== Tc00.1047053509399.20, Metacaspase, putative in Trypanosoma cruzi [Q4DUN5] ==

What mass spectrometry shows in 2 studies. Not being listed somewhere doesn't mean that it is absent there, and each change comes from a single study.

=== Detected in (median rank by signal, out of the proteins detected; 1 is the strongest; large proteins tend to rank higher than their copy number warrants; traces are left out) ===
trypomastigotes [#330 of 3400 (1 study)]
epimastigotes [#1300 of 7500 (1 study)]
cultured cells [#1100 of 1900 (1 study)]
amastigotes [#2600 of 4700 (1 study)]

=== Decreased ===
Trypanosoma cruzi CL Brener parasites; amastigote vs epimastigote stage: 2.8× (n=8)